Small molecules identified in cooked minced meat from Italy

This is cooked minced meat bought as a food in Italy, extracted with ethanol and profiled by reversed-phase liquid chromatography with tandem mass spectrometry in positive ion mode. Compounds were named by matching their fragment spectra against reference libraries, so the list is short and favours molecules that ionize well and are well covered by those libraries.

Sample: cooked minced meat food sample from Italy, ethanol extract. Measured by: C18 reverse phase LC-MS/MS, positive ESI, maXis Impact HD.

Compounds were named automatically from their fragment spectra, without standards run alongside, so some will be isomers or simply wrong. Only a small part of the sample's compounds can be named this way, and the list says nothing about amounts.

Anserine; Carnosine; Creatine; Histidine; Tryptophan.

The histidine dipeptides carnosine and anserine, together with creatine, are typical of skeletal muscle, where they act as pH buffers and as an energy reserve. Free histidine, carnosine's building block, also appears.